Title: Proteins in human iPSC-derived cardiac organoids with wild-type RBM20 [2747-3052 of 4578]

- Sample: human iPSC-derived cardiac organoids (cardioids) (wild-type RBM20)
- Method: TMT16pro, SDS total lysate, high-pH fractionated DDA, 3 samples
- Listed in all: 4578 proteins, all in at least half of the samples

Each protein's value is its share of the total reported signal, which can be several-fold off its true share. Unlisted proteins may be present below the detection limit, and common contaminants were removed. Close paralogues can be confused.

Ribosome biogenesis protein BRX1 homolog (BRIX1) [Q8TDN6]: 37 ppm; Collagen alpha-6(VI) chain (COL6A6) [A6NMZ7]: 37 ppm; Mitochondrial 10-formyltetrahydrofolate dehydrogenase (ALDH1L2) [Q3SY69]: 37 ppm; Tetraspanin-6 (TSPAN6) [O43657]: 37 ppm; Chromodomain Y-like protein (CDYL) [Q9Y232]: 37 ppm; Cytochrome c oxidase subunit 7A2, mitochondrial (COX7A2) [P14406]: 37 ppm; Enhancer of rudimentary homolog (ERH) [P84090]: 37 ppm; Ankyrin repeat and MYND domain-containing protein 2 (ANKMY2) [Q8IV38]: 37 ppm; Coiled-coil domain-containing protein 167 (CCDC167) [Q9P0B6]: 37 ppm; Leiomodin-1 (LMOD1) [P29536]: 37 ppm; Vitamin K-dependent gamma-carboxylase (GGCX) [P38435]: 37 ppm; Thiosulfate sulfurtransferase (TST) [Q16762]: 37 ppm; Large neutral amino acids transporter small subunit 1 (SLC7A5) [Q01650]: 37 ppm; Beta-mannosidase (MANBA) [O00462]: 37 ppm; Transcription intermediary factor 1-alpha (TRIM24) [O15164]: 37 ppm; Torsin-1A (TOR1A) [O14656]: 37 ppm; CDKN2A-interacting protein (CDKN2AIP) [Q9NXV6]: 37 ppm; T-box transcription factor TBX20 (TBX20) [Q9UMR3]: 37 ppm; Protein 4.1 (EPB41) [P11171]: 37 ppm; Inactive hydroxysteroid dehydrogenase-like protein 1 (HSDL1) [Q3SXM5]: 37 ppm; Presenilin-associated rhomboid-like protein, mitochondrial (PARL) [Q9H300]: 37 ppm; Sin3 histone deacetylase corepressor complex component SDS3 (SUDS3) [Q9H7L9]: 37 ppm; ARF GTPase-activating protein GIT1 (GIT1) [Q9Y2X7]: 37 ppm; UPF0461 protein C5orf24 (C5orf24) [Q7Z6I8]: 37 ppm.
Chloride intracellular channel protein 4 (CLIC4) [Q9Y696]: 37 ppm; Protein EFR3 homolog A (EFR3A) [Q14156]: 37 ppm; Mortality factor 4-like protein 1 (MORF4L1) [Q9UBU8]: 37 ppm; Large ribosomal subunit protein uL29m (MRPL47) [Q9HD33]: 37 ppm; Phosphatidylinositol 4,5-bisphosphate 3-kinase catalytic subunit beta isoform (PIK3CB) [P42338]: 37 ppm; Phosphoserine aminotransferase (PSAT1) [Q9Y617]: 37 ppm; Voltage-dependent L-type calcium channel subunit beta-2 (CACNB2) [Q08289]: 37 ppm; Pyridine nucleotide-disulfide oxidoreductase domain-containing protein 2 (PYROXD2) [Q8N2H3]: 36 ppm; CLIP-associating protein 2 (CLASP2) [O75122]: 36 ppm; THO complex subunit 7 (THOC7) [Q6I9Y2]: 36 ppm; 5'-AMP-activated protein kinase catalytic subunit alpha-2 (PRKAA2) [P54646]: 36 ppm; Periphilin-1 (PPHLN1) [Q8NEY8]: 36 ppm; E3 ubiquitin-protein ligase HECTD3 (HECTD3) [Q5T447]: 36 ppm; Alpha-1,6-mannosylglycoprotein 6-beta-N-acetylglucosaminyltransferase A (MGAT5) [Q09328]: 36 ppm; Bromodomain-containing protein 7 (BRD7) [Q9NPI1]: 36 ppm; Surfeit locus protein 1 (SURF1) [Q15526]: 36 ppm; Zinc finger protein 24 (ZNF24) [P17028]: 36 ppm; Protein O-mannosyl-transferase 1 (POMT1) [Q9Y6A1]: 36 ppm; TGF-beta-activated kinase 1 and MAP3K7-binding protein 1 (TAB1) [Q15750]: 36 ppm; COP9 signalosome complex subunit 7b (COPS7B) [Q9H9Q2]: 36 ppm; Nuclear protein localization protein 4 homolog (NPLOC4) [Q8TAT6]: 36 ppm; ELKS/Rab6-interacting/CAST family member 1 (ERC1) [Q8IUD2]: 36 ppm; tRNA endonuclease ANKZF1 (ANKZF1) [Q9H8Y5]: 36 ppm; Vacuolar protein sorting-associated protein VTA1 homolog (VTA1) [Q9NP79]: 36 ppm.
Collagen alpha-1(XVI) chain (COL16A1) [Q07092]: 36 ppm; Four and a half LIM domains protein 1 (FHL1) [Q13642]: 36 ppm; Exosome complex component CSL4 (EXOSC1) [Q9Y3B2]: 36 ppm; Armadillo repeat-containing protein 8 (ARMC8) [Q8IUR7]: 36 ppm; Sorting nexin-18 (SNX18) [Q96RF0]: 36 ppm; Mannosyl-oligosaccharide 1,2-alpha-mannosidase IC (MAN1C1) [Q9NR34]: 36 ppm; Ribosomal oxygenase 1 (RIOX1) [Q9H6W3]: 36 ppm; Beta-actin-like protein 2 (ACTBL2) [Q562R1]: 36 ppm; Histone-lysine N-methyltransferase EHMT2 (EHMT2) [Q96KQ7]: 36 ppm; Golgi-associated PDZ and coiled-coil motif-containing protein (GOPC) [Q9HD26]: 36 ppm; Aladin (AAAS) [Q9NRG9]: 36 ppm; Probable bifunctional dTTP/UTP pyrophosphatase/methyltransferase protein (ASMTL) [O95671]: 36 ppm; Copine-5 (CPNE5) [Q9HCH3]: 36 ppm; Translation initiation factor IF-3, mitochondrial (MTIF3) [Q9H2K0]: 36 ppm; NADH dehydrogenase [ubiquinone] 1 beta subcomplex subunit 11, mitochondrial (NDUFB11) [Q9NX14]: 36 ppm; Queuosine 5'-phosphate N-glycosylase/hydrolase (QNG1) [Q5T6V5]: 36 ppm; Golgi SNAP receptor complex member 1 (GOSR1) [O95249]: 36 ppm; Calcineurin B homologous protein 1 (CHP1) [Q99653]: 36 ppm; Translation initiation factor IF-2, mitochondrial (MTIF2) [P46199]: 36 ppm; Phosphatidylglycerophosphatase and protein-tyrosine phosphatase 1 (PTPMT1) [Q8WUK0]: 36 ppm; Citramalyl-CoA lyase, mitochondrial (CLYBL) [Q8N0X4]: 36 ppm; Glucose 1,6-bisphosphate synthase (PGM2L1) [Q6PCE3]: 35 ppm; General transcription factor 3C polypeptide 5 (GTF3C5) [Q9Y5Q8]: 35 ppm; Sickle tail protein homolog (KIAA1217) [Q5T5P2]: 35 ppm.
Regulator of microtubule dynamics protein 3 (RMDN3) [Q96TC7]: 35 ppm; Lipid scramblase CLPTM1L (CLPTM1L) [Q96KA5]: 35 ppm; Armadillo repeat-containing protein 10 (ARMC10) [Q8N2F6]: 35 ppm; Inhibitor of growth protein 1 (ING1) [Q9UK53]: 35 ppm; Phosphatidate cytidylyltransferase, mitochondrial (TAMM41) [Q96BW9]: 35 ppm; Myomesin-2 (MYOM2) [P54296]: 35 ppm; Shootin-1 (SHTN1) [A0MZ66]: 35 ppm; C-type lectin domain family 11 member A (CLEC11A) [Q9Y240]: 35 ppm; Ras-related protein Rab-31 (RAB31) [Q13636]: 35 ppm; Ergosterol biosynthetic protein 28 homolog (ERG28) [Q9UKR5]: 35 ppm; Unhealthy ribosome biogenesis protein 2 homolog (URB2) [Q14146]: 35 ppm; Vacuolar ATPase assembly protein VMA12 (VMA12) [Q8N511]: 35 ppm; Rab GTPase-binding effector protein 1 (RABEP1) [Q15276]: 35 ppm; Torsin-4A (TOR4A) [Q9NXH8]: 35 ppm; Calpain-5 (CAPN5) [O15484]: 35 ppm; Dynein light chain 1, cytoplasmic (DYNLL1) [P63167]: 35 ppm; Protocadherin beta-2 (PCDHB2) [Q9Y5E7]: 35 ppm; Coiled-coil domain-containing protein 69 (CCDC69) [A6NI79]: 35 ppm; AP-1 complex subunit sigma-2 (AP1S2) [P56377]: 35 ppm; WD repeat-containing protein 82 (WDR82) [Q6UXN9]: 35 ppm; Endoplasmic reticulum mannosyl-oligosaccharide 1,2-alpha-mannosidase (MAN1B1) [Q9UKM7]: 35 ppm; EGF domain-specific O-linked N-acetylglucosamine transferase (EOGT) [Q5NDL2]: 35 ppm; Telomeric repeat-binding factor 2 (TERF2) [Q15554]: 35 ppm; Rab3 GTPase-activating protein catalytic subunit (RAB3GAP1) [Q15042]: 35 ppm.
Caspase-6 (CASP6) [P55212]: 35 ppm; CCHC-type zinc finger nucleic acid binding protein (CNBP) [P62633]: 35 ppm; Thiol S-methyltransferase TMT1B (TMT1B) [Q6UX53]: 35 ppm; Zinc finger protein 512B (ZNF512B) [Q96KM6]: 35 ppm; Periplakin (PPL) [O60437]: 35 ppm; Tumor protein p53-inducible protein 11 (TP53I11) [O14683]: 35 ppm; E3 ubiquitin/ISG15 ligase TRIM25 (TRIM25) [Q14258]: 35 ppm; Vacuolar protein sorting-associated protein 53 homolog (VPS53) [Q5VIR6]: 34 ppm; Synaptopodin (SYNPO) [Q8N3V7]: 34 ppm; Transcriptional repressor protein YY1 (YY1) [P25490]: 34 ppm; Peptidyl-glycine alpha-amidating monooxygenase (PAM) [P19021]: 34 ppm; Protein phosphatase methylesterase 1 (PPME1) [Q9Y570]: 34 ppm; Serine/threonine-protein phosphatase PP1-beta catalytic subunit (PPP1CB) [P62140]: 34 ppm; Forkhead box protein K1 (FOXK1) [P85037]: 34 ppm; Phosphoglucomutase-like protein 5 (PGM5) [Q15124]: 34 ppm; Histone-lysine N-methyltransferase EZH2 (EZH2) [Q15910]: 34 ppm; TATA-binding protein-associated factor 172 (BTAF1) [O14981]: 34 ppm; ATPase family AAA domain-containing protein 3B (ATAD3B) [Q5T9A4]: 34 ppm; Coiled-coil domain-containing protein 12 (CCDC12) [Q8WUD4]: 34 ppm; Cyclin-Y (CCNY) [Q8ND76]: 34 ppm; Plasma alpha-L-fucosidase (FUCA2) [Q9BTY2]: 34 ppm; Haloacid dehalogenase-like hydrolase domain-containing protein 2 (HDHD2) [Q9H0R4]: 34 ppm; Cytoplasmic FMR1-interacting protein 2 (CYFIP2) [Q96F07]: 34 ppm; Tyrosine-protein phosphatase non-receptor type 9 (PTPN9) [P43378]: 34 ppm.
Mitochondrial outer membrane protein SLC25A46 (SLC25A46) [Q96AG3]: 34 ppm; Replication factor C subunit 2 (RFC2) [P35250]: 34 ppm; Syntaxin-12 (STX12) [Q86Y82]: 34 ppm; Leucine-rich repeat protein SHOC-2 (SHOC2) [Q9UQ13]: 34 ppm; Cathepsin Z (CTSZ) [Q9UBR2]: 34 ppm; Soluble calcium-activated nucleotidase 1 (CANT1) [Q8WVQ1]: 34 ppm; Prenylated Rab acceptor protein 1 (RABAC1) [Q9UI14]: 34 ppm; Protein pelota homolog (PELO) [Q9BRX2]: 34 ppm; Unconventional myosin-Va (MYO5A) [Q9Y4I1]: 34 ppm; WD repeat-containing protein 26 (WDR26) [Q9H7D7]: 34 ppm; E3 ubiquitin-protein ligase BRE1B (RNF40) [O75150]: 34 ppm; Gamma-glutamylcyclotransferase (GGCT) [O75223]: 34 ppm; Magnesium transporter MRS2 homolog, mitochondrial (MRS2) [Q9HD23]: 34 ppm; Y-box-binding protein 1 (YBX1) [P67809]: 33 ppm; Dynein axonemal assembly factor 5 (DNAAF5) [Q86Y56]: 33 ppm; Junctophilin-1 (JPH1) [Q9HDC5]: 33 ppm; Tuberin (TSC2) [P49815]: 33 ppm; Integrator complex subunit 6 (INTS6) [Q9UL03]: 33 ppm; Protein NDRG1 (NDRG1) [Q92597]: 33 ppm; Integrator complex subunit 7 (INTS7) [Q9NVH2]: 33 ppm; Gamma-enolase (ENO2) [P09104]: 33 ppm; Glomulin (GLMN) [Q92990]: 33 ppm; EKC/KEOPS complex subunit TP53RK (TP53RK) [Q96S44]: 33 ppm; Vang-like protein 2 (VANGL2) [Q9ULK5]: 33 ppm.
Coatomer subunit epsilon (COPE) [O14579]: 33 ppm; 28 kDa heat- and acid-stable phosphoprotein (PDAP1) [Q13442]: 33 ppm; Small ribosomal subunit protein eS21 (RPS21) [P63220]: 33 ppm; Tudor-interacting repair regulator protein (NUDT16L1) [Q9BRJ7]: 33 ppm; F-actin-uncapping protein LRRC16A (CARMIL1) [Q5VZK9]: 33 ppm; E3 ubiquitin-protein ligase TRIM56 (TRIM56) [Q9BRZ2]: 33 ppm; Parkinson disease protein 7 (PARK7) [Q99497]: 33 ppm; GTPase IMAP family member 1 (GIMAP1) [Q8WWP7]: 33 ppm; Lipolysis-stimulated lipoprotein receptor (LSR) [Q86X29]: 33 ppm; ATP-dependent RNA helicase DDX54 (DDX54) [Q8TDD1]: 33 ppm; MICOS complex subunit MIC25 (CHCHD6) [Q9BRQ6]: 33 ppm; Kinesin-like protein KIF1B (KIF1B) [O60333]: 33 ppm; Peptidyl-prolyl cis-trans isomerase D (PPID) [Q08752]: 33 ppm; Surfeit locus protein 6 (SURF6) [O75683]: 33 ppm; Epidermal growth factor receptor substrate 15-like 1 (EPS15L1) [Q9UBC2]: 33 ppm; Bifunctional methylenetetrahydrofolate dehydrogenase/cyclohydrolase, mitochondrial (MTHFD2) [P13995]: 33 ppm; Large ribosomal subunit protein uL18m (MRPL18) [Q9H0U6]: 33 ppm; Bromodomain adjacent to zinc finger domain protein 2A (BAZ2A) [Q9UIF9]: 33 ppm; Translational activator of cytochrome c oxidase 1 (TACO1) [Q9BSH4]: 33 ppm; Cysteine and histidine-rich domain-containing protein 1 (CHORDC1) [Q9UHD1]: 33 ppm; TraB domain-containing protein (TRABD) [Q9H4I3]: 33 ppm; Ubiquitin carboxyl-terminal hydrolase 15 (USP15) [Q9Y4E8]: 33 ppm; Nucleoredoxin (NXN) [Q6DKJ4]: 33 ppm; Myosin light chain kinase, smooth muscle (MYLK) [Q15746]: 33 ppm.
Protein transport protein Sec24A (SEC24A) [O95486]: 33 ppm; D-2-hydroxyglutarate dehydrogenase, mitochondrial (D2HGDH) [Q8N465]: 33 ppm; ADP-ribosylation factor-like protein 8B (ARL8B) [Q9NVJ2]: 33 ppm; Retinoic acid receptor RXR-alpha (RXRA) [P19793]: 33 ppm; E3 ubiquitin-protein ligase MYCBP2 (MYCBP2) [O75592]: 32 ppm; Semaphorin-3C (SEMA3C) [Q99985]: 32 ppm; Transmembrane protein 205 (TMEM205) [Q6UW68]: 32 ppm; Nucleolar protein 6 (NOL6) [Q9H6R4]: 32 ppm; Endoglin (ENG) [P17813]: 32 ppm; Cytochrome P450 2S1 (CYP2S1) [Q96SQ9]: 32 ppm; NADH dehydrogenase [ubiquinone] 1 alpha subcomplex assembly factor 3 (NDUFAF3) [Q9BU61]: 32 ppm; Attractin (ATRN) [O75882]: 32 ppm; DAZ-associated protein 1 (DAZAP1) [Q96EP5]: 32 ppm; Adenine phosphoribosyltransferase (APRT) [P07741]: 32 ppm; Dynactin subunit 2 (DCTN2) [Q13561]: 32 ppm; THO complex subunit 6 (THOC6) [Q86W42]: 32 ppm; Dystroglycan 1 (DAG1) [Q14118]: 32 ppm; Large subunit GTPase 1 homolog (LSG1) [Q9H089]: 32 ppm; Ufm1-specific protease 2 (UFSP2) [Q9NUQ7]: 32 ppm; Nuclear receptor-binding protein (NRBP1) [Q9UHY1]: 32 ppm; Geranylgeranyl transferase type-2 subunit alpha (RABGGTA) [Q92696]: 32 ppm; Complex I intermediate-associated protein 30, mitochondrial (NDUFAF1) [Q9Y375]: 32 ppm; Mitochondrial chaperone BCS1 (BCS1L) [Q9Y276]: 32 ppm; Cytochrome c oxidase subunit 5B, mitochondrial (COX5B) [P10606]: 32 ppm.
tRNA (adenine(58)-N(1))-methyltransferase non-catalytic subunit TRM6 (TRMT6) [Q9UJA5]: 32 ppm; Aldo-keto reductase family 1 member A1 (AKR1A1) [P14550]: 32 ppm; Centromere/kinetochore protein zw10 homolog (ZW10) [O43264]: 32 ppm; Sodium-dependent phosphate transporter 2 (SLC20A2) [Q08357]: 32 ppm; Formin-like protein 3 (FMNL3) [Q8IVF7]: 32 ppm; Calcium-binding protein 39 (CAB39) [Q9Y376]: 32 ppm; REST corepressor 1 (RCOR1) [Q9UKL0]: 32 ppm; HCLS1-associated protein X-1 (HAX1) [O00165]: 32 ppm; Transmembrane protein 201 (TMEM201) [Q5SNT2]: 32 ppm; Threonine--tRNA ligase, mitochondrial (TARS2) [Q9BW92]: 32 ppm; Microtubule-associated tumor suppressor candidate 2 (MTUS2) [Q5JR59]: 32 ppm; PAX3- and PAX7-binding protein 1 (PAXBP1) [Q9Y5B6]: 32 ppm; Myosin light chain 3 (MYL3) [P08590]: 32 ppm; Protein DDI1 homolog 2 (DDI2) [Q5TDH0]: 32 ppm; Nucleolar protein 16 (NOP16) [Q9Y3C1]: 32 ppm; Glycine amidinotransferase, mitochondrial (GATM) [P50440]: 32 ppm; U3 small nucleolar RNA-associated protein 6 homolog (UTP6) [Q9NYH9]: 32 ppm; Translin-associated protein X (TSNAX) [Q99598]: 32 ppm; Microtubule-associated protein 1A (MAP1A) [P78559]: 32 ppm; Sulfotransferase 1A3 (SULT1A3) [P0DMM9]: 32 ppm; Semaphorin-4C (SEMA4C) [Q9C0C4]: 32 ppm; Complement decay-accelerating factor (CD55) [P08174]: 32 ppm; Pleckstrin homology domain-containing family A member 6 (PLEKHA6) [Q9Y2H5]: 31 ppm; ATP-dependent RNA helicase DDX39A (DDX39A) [O00148]: 31 ppm.
Mitogen-activated protein kinase 3 (MAPK3) [P27361]: 31 ppm; Coagulation factor X (F10) [P00742]: 31 ppm; Cullin-7 (CUL7) [Q14999]: 31 ppm; Filamin A-interacting protein 1-like (FILIP1L) [Q4L180]: 31 ppm; Erbin (ERBIN) [Q96RT1]: 31 ppm; Protein farnesyltransferase/geranylgeranyltransferase type-1 subunit alpha (FNTA) [P49354]: 31 ppm; Neutral amino acid transporter B(0) (SLC1A5) [Q15758]: 31 ppm; Dickkopf-related protein 3 (DKK3) [Q9UBP4]: 31 ppm; Tumor necrosis factor-inducible gene 6 protein (TNFAIP6) [P98066]: 31 ppm; Adenosine 3'-phospho 5'-phosphosulfate transporter 1 (SLC35B2) [Q8TB61]: 31 ppm; U3 small nucleolar ribonucleoprotein protein IMP4 (IMP4) [Q96G21]: 31 ppm; Transmembrane protein 192 (TMEM192) [Q8IY95]: 31 ppm; Integrator complex subunit 5 (INTS5) [Q6P9B9]: 31 ppm; Acyl-coenzyme A thioesterase 9, mitochondrial (ACOT9) [Q9Y305]: 31 ppm; Hydroxyacylglutathione hydrolase, mitochondrial (HAGH) [Q16775]: 31 ppm; Prominin-1 (PROM1) [O43490]: 31 ppm; Ribose-phosphate pyrophosphokinase 1 (PRPS1) [P60891]: 31 ppm; Clathrin interactor 1 (CLINT1) [Q14677]: 31 ppm; Phosphatidylinositol 5-phosphate 4-kinase type-2 beta (PIP4K2B) [P78356]: 31 ppm; Elongation factor-like GTPase 1 (EFL1) [Q7Z2Z2]: 31 ppm; Polycystin-2 (PKD2) [Q13563]: 31 ppm; Protein Wiz (WIZ) [O95785]: 31 ppm; Gephyrin (GPHN) [Q9NQX3]: 31 ppm; Cytotoxic granule associated RNA binding protein TIA1 (TIA1) [P31483]: 31 ppm.
Cyclin-dependent kinase 9 (CDK9) [P50750]: 31 ppm; Claudin domain-containing protein 1 (CLDND1) [Q9NY35]: 31 ppm; Retinoic acid-induced protein 1 (RAI1) [Q7Z5J4]: 31 ppm; Liprin-beta-1 (PPFIBP1) [Q86W92]: 31 ppm; Piezo-type mechanosensitive ion channel component 1 (PIEZO1) [Q92508]: 31 ppm; Ras-related protein Rab-23 (RAB23) [Q9ULC3]: 31 ppm; U3 small nucleolar RNA-associated protein 18 homolog (UTP18) [Q9Y5J1]: 31 ppm; Torsin-1B (TOR1B) [O14657]: 31 ppm; Rho guanine nucleotide exchange factor 11 (ARHGEF11) [O15085]: 31 ppm; Protein DPCD (DPCD) [Q9BVM2]: 31 ppm; Spermidine synthase (SRM) [P19623]: 31 ppm; Short-chain dehydrogenase/reductase 3 (DHRS3) [O75911]: 31 ppm; Kinesin light chain 4 (KLC4) [Q9NSK0]: 31 ppm; Putative divalent cation/proton antiporter TMEM165 (TMEM165) [Q9HC07]: 31 ppm; STAM-binding protein (STAMBP) [O95630]: 31 ppm; Peptide-N(4)-(N-acetyl-beta-glucosaminyl)asparagine amidase (NGLY1) [Q96IV0]: 31 ppm; Conserved oligomeric Golgi complex subunit 2 (COG2) [Q14746]: 31 ppm; von Willebrand factor A domain-containing protein 1 (VWA1) [Q6PCB0]: 31 ppm; Leucine-rich repeat-containing protein 57 (LRRC57) [Q8N9N7]: 31 ppm; A disintegrin and metalloproteinase with thrombospondin motifs 2 (ADAMTS2) [O95450]: 31 ppm; Ubiquitin-protein ligase E3A (UBE3A) [Q05086]: 31 ppm; Small ribosomal subunit protein uS17m (MRPS17) [Q9Y2R5]: 31 ppm; RNA 3'-terminal phosphate cyclase-like protein (RCL1) [Q9Y2P8]: 31 ppm; Peptidylprolyl isomerase domain and WD repeat-containing protein 1 (PPWD1) [Q96BP3]: 31 ppm.
Protein KRI1 homolog (KRI1) [Q8N9T8]: 30 ppm; Bifunctional epoxide hydrolase 2 (EPHX2) [P34913]: 30 ppm; NADH dehydrogenase [ubiquinone] 1 beta subcomplex subunit 9 (NDUFB9) [Q9Y6M9]: 30 ppm; SEC14 domain and spectrin repeat-containing protein 1 (SESTD1) [Q86VW0]: 30 ppm; Ubiquitin carboxyl-terminal hydrolase 13 (USP13) [Q92995]: 30 ppm; Electrogenic sodium bicarbonate cotransporter 1 (SLC4A4) [Q9Y6R1]: 30 ppm; Pre-mRNA-processing factor 17 (CDC40) [O60508]: 30 ppm; Methionine aminopeptidase 1 (METAP1) [P53582]: 30 ppm; Alpha-N-acetylgalactosaminidase (NAGA) [P17050]: 30 ppm; Mitochondrial fission 1 protein (FIS1) [Q9Y3D6]: 30 ppm; Glypican-3 (GPC3) [P51654]: 30 ppm; Lys-63-specific deubiquitinase BRCC36 (BRCC3) [P46736]: 30 ppm; Ras-related protein Rab-24 (RAB24) [Q969Q5]: 30 ppm; Ubiquitin carboxyl-terminal hydrolase 28 (USP28) [Q96RU2]: 30 ppm; Lysyl oxidase homolog 4 (LOXL4) [Q96JB6]: 30 ppm; Disco-interacting protein 2 homolog B (DIP2B) [Q9P265]: 30 ppm; Anthrax toxin receptor 1 (ANTXR1) [Q9H6X2]: 30 ppm; rRNA methyltransferase 3, mitochondrial (MRM3) [Q9HC36]: 30 ppm; Paralemmin-1 (PALM) [O75781]: 30 ppm; RAF proto-oncogene serine/threonine-protein kinase (RAF1) [P04049]: 30 ppm; Zinc finger protein 532 (ZNF532) [Q9HCE3]: 30 ppm; Ras-related protein Rap-2a (RAP2A) [P10114]: 30 ppm; BUB3-interacting and GLEBS motif-containing protein ZNF207 (ZNF207) [O43670]: 30 ppm; AP2-associated protein kinase 1 (AAK1) [Q2M2I8]: 30 ppm.
Neurocalcin-delta (NCALD) [P61601]: 30 ppm; Phosphatidylethanolamine-binding protein 1 (PEBP1) [P30086]: 30 ppm; Integrator complex subunit 2 (INTS2) [Q9H0H0]: 30 ppm; Translation initiation factor eIF2B subunit gamma (EIF2B3) [Q9NR50]: 30 ppm; cAMP-dependent protein kinase catalytic subunit beta (PRKACB) [P22694]: 30 ppm; Serine/threonine-protein phosphatase 4 regulatory subunit 3A (PPP4R3A) [Q6IN85]: 30 ppm; Galactosylgalactosylxylosylprotein 3-beta-glucuronosyltransferase 3 (B3GAT3) [O94766]: 30 ppm; Calcium/calmodulin-dependent protein kinase type II subunit alpha (CAMK2A) [Q9UQM7]: 30 ppm; Arginine/serine-rich protein PNISR (PNISR) [Q8TF01]: 30 ppm; tRNA (guanine(27)-N(2))-dimethyltransferase (TRMT1L) [Q7Z2T5]: 30 ppm; Arpin (ARPIN) [Q7Z6K5]: 30 ppm; Angiopoietin-related protein 2 (ANGPTL2) [Q9UKU9]: 30 ppm; Diphthine methyl ester synthase (DPH5) [Q9H2P9]: 30 ppm; Sorting nexin-7 (SNX7) [Q9UNH6]: 30 ppm; Nucleolar GTP-binding protein 2 (GNL2) [Q13823]: 30 ppm; BolA-like protein 2 (BOLA2) [Q9H3K6]: 30 ppm; G patch domain-containing protein 8 (GPATCH8) [Q9UKJ3]: 30 ppm; NHP2-like protein 1 (SNU13) [P55769]: 30 ppm.